## Proteins co-purifying with FLAG-tagged Tau P301L from human iPSC-derived neurons

Tau (MAPT) stabilises microtubules in neurons and forms aggregates in tauopathies; P301L is a frontotemporal dementia mutation in the microtubule-binding repeats that promotes aggregation. Tau P301L carrying a 3xFLAG tag was expressed in human iPSC-derived neurons and purified with its associated proteins on anti-FLAG beads. Untagged neurons taken through the same purification define background binding.

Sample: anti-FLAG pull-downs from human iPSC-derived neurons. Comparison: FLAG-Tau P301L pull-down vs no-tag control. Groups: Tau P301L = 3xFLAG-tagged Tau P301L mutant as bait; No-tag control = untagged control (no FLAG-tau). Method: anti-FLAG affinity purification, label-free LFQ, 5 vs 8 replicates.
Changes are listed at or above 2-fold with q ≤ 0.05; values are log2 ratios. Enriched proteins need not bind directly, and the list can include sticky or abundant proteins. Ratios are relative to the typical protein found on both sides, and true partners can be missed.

Of 890 proteins compared, 14 were enriched.

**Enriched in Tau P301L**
gene	name	log2_ratio	q
MAPT	Microtubule-associated protein tau	+3.3	3e-09
COX7C	Cytochrome c oxidase subunit 7C, mitochondrial	+1.6	0.03
PCDH1	Protocadherin-1	+1.6	0.007
RBM3	RNA-binding protein 3	+1.5	0.002
THRAP3	Thyroid hormone receptor-associated protein 3	+1.3	0.0002
ERH	Enhancer of rudimentary homolog	+1.3	0.002
PGM2L1	Glucose 1,6-bisphosphate synthase	+1.3	0.0002
GTF2I	General transcription factor II-I	+1.3	0.0004
LUC7L2	Putative RNA-binding protein Luc7-like 2	+1.2	0.03
TBCB	Tubulin-folding cofactor B	+1.2	0.03
SPIN2B/SPIN2A	Spindlin-2B	+1.1	0.0004
STMN1	Stathmin	+1.1	6e-05
ATP5IF1	ATPase inhibitor, mitochondrial	+1.0	0.02
TMED2	Transmembrane emp24 domain-containing protein 2	+1.0	0.03

Tau is by far the most enriched protein. The co-purifying set mixes RNA-binding proteins (RBM3, THRAP3, LUC7L2, ERH) with microtubule regulators (stathmin, tubulin-folding cofactor B) and two mitochondrial proteins, cytochrome c oxidase subunit COX7C and the ATP synthase inhibitor ATP5IF1.